Title: PI 40:8

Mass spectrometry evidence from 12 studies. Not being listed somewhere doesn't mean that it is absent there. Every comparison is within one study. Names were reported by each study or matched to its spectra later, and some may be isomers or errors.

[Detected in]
  cerebral cortex (Mus musculus): 3 studies
  brain (Mus musculus): 2 studies
  skeletal muscle (Mus musculus): 2 studies
  sciatic nerve (Mus musculus): 2 studies
  BT-549 cells (Homo sapiens): 1 study
  adrenal gland (Mus musculus): 1 study
  brown adipose tissue (Mus musculus): 1 study
  eye (Mus musculus): 1 study
  kidney (Mus musculus): 1 study
  dorsal root ganglion (Mus musculus): 1 study
  liver (Mus musculus): 1 study
  cerebellum (Mus musculus): 1 study
  hippocampus (Mus musculus): 1 study
  hypothalamus (Mus musculus): 1 study
  medulla (Mus musculus): 1 study
  midbrain (Mus musculus): 1 study
  olfactory bulb (Mus musculus): 1 study
  pons (Mus musculus): 1 study
  thalamus (Mus musculus): 1 study
  basal ganglia (Mus musculus): 1 study
  CH12 cells (Mus musculus): 1 study
  spinal cord (Mus musculus): 1 study
  heart (Mus musculus): 1 study
  cultured cells (Trypanosoma brucei brucei): 1 study

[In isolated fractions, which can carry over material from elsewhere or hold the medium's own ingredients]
  skeletal muscle, mitochondria (Mus musculus): 1 study

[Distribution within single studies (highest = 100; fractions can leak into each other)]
  Mus musculus: cerebral cortex 100, hypothalamus 97, hippocampus 96, midbrain 76, down to medulla 43

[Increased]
  Fads2 knockout vs wild type [brown adipose tissue of 8-10 week old male C57BL/6J mice]: 2× (n=3)
  eleostearic acid (25 µM, 8 h) vs vehicle, both with non-targeting siRNA [human BT-549 breast cancer cells]: 4.4× (n=3)
  eleostearic acid (25 µM, 8 h) vs vehicle, both with ACSL1 siRNA [human BT-549 breast cancer cells]: 4.3× (n=3)
  Fads2 knockout vs wild type [kidney of 8-10 week old male C57BL/6J mice]: 1.8× (n=3)

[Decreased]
  Fads2 knockout vs wild type [brain of 8-10 week old male C57BL/6J mice]: 2.2× (n=3)

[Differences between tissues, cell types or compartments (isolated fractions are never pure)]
  cerebellum vs cerebral cortex [brain regions of 92-week-old wild-type C57BL/6N mice]: 2.3× lower (n=16)